## DGKA (Diacylglycerol kinase alpha) in Bos taurus

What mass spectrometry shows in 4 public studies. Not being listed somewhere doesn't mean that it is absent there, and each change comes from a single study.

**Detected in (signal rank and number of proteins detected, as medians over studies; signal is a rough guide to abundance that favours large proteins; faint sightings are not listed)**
  peripheral blood lymphocytes; #800 of 1900 (1 study)
  sperm; #1500 of 2500 (1 study)
  rumen epithelium; #1600 of 3000 (1 study)
  submandibular gland; #2000 of 3100 (1 study)